Title: Dihydroxymalonic acid

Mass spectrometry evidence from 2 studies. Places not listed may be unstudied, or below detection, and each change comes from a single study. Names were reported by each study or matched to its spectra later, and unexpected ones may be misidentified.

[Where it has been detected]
- bulb (Allium sativum) | 1 study
- inflorescence (Arabidopsis thaliana) | 1 study
- leaf (Arabidopsis thaliana) | 1 study
- root (Arabidopsis thaliana) | 1 study
- fruit (Fragaria x ananassa) | 1 study
- leaf (Lactuca sativa) | 1 study
- leaf (Ocimum basilicum) | 1 study